**Drosophila melanogaster Large proline-rich protein BAG6 (clone) [B7Z0D3]**

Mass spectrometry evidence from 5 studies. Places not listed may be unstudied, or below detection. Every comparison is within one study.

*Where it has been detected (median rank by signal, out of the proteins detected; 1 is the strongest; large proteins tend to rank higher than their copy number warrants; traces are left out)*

prepupa	rank 3000 of 6900 (1 study)
larva	rank 3000 of 5000 (1 study)

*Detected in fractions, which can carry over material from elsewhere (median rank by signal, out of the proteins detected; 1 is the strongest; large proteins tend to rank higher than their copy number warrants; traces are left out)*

Kc167 cells, nucleus	rank 78 of 3600 (1 study)

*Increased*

P. entomophila infection (6 h) vs uninfected [dissected guts of adult male Drosophila melanogaster]: 1.7x (n=5)
P. entomophila infection (16 h) vs uninfected [dissected guts of adult male Drosophila melanogaster]: 2x (n=5)
P. entomophila infection (16 h) vs uninfected [dissected guts of adult female Drosophila melanogaster]: 2.2x (n=5)

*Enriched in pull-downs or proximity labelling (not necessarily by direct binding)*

NTAP-Ph pull-down vs mock pull-down [anti-protein A pull-downs from cryo-milled Drosophila melanogaster embryos]: 2.6x (n=3)
meta-loop anchor L24_A28 DNA vs control DNA pull-down [DNA pull-downs of in vitro assembled chromatin from Drosophila melanogaster embryo extract incubated with adult head nuclear extract]: 2.2x (n=3)